Title: Schizosaccharomyces pombe SPAP8A3.06, Splicing factor U2AF 23 kDa subunit

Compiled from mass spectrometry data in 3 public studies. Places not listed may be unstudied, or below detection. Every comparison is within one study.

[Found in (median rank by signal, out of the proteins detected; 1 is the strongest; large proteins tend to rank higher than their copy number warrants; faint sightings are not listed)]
cultured cells [no. 1800 of 3000 (2 studies, 1500 to 2000)]

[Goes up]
thiamine (3 h, slp1 repression) vs no thiamine (3 h) — fission yeast p41-nmt1:slp1 cells grown in EMM — 1.5× (n=4)
thiamine (4 h, slp1 repression) vs 0 h — fission yeast p41-nmt1:slp1 cells grown in EMM — 1.7× (n=4)
thiamine (6 h, slp1 repression) vs 0 h — fission yeast p41-nmt1:slp1 cells grown in EMM — 1.6× (n=4)